**Btbd9 (BTB/POZ domain-containing protein 9), Mus musculus**

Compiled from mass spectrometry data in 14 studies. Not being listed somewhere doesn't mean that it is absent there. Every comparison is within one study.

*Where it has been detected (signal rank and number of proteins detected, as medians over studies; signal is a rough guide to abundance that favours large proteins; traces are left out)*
cytotoxic T cells: #1900 of 6800 (2 studies)
bone marrow-derived macrophages: #3500 of 7200 (2 studies, 3200 to 3800)
NSC-34 cells: #3400 of 6300 (1 study)
mini-oocytes: #3700 of 6000 (1 study)
N9 microglia: #3900 of 6300 (1 study)
cortical astrocytes: #3900 of 6500 (1 study)
embryonic fibroblasts: #5300 of 9000 (1 study)
cerebral cortex: #5500 of 8600 (1 study)
brain: #6400 of 9900 (1 study)

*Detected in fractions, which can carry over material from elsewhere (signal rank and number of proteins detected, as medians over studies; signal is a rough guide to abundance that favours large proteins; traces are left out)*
striatum, synaptosomes: #2000 of 7800 (1 study)

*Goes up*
LPS and IL-4 (24 h) vs naive — CD19+ B cells sorted from lymph nodes of adult C57BL/6 mice — 1.7-fold (n=3)
beta-cell Vps41 knockout vs floxed control — pancreatic islets of female mice — 3.5-fold (n=3)

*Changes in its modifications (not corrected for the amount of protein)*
T578 phosphorylation (Q8C726): JAK2 V617F vs wild-type JAK2, both untreated — mouse Ba/F3 pro-B cells expressing JAK2 — quantified only in V617F untreated (n=4)
T578 phosphorylation (Q8C726): pilocarpine-induced status epilepticus vs mock treatment, both 4 h after, diazepam given to both — hippocampus of adult male C57BL/6N mice — 1.5-fold higher (n=4)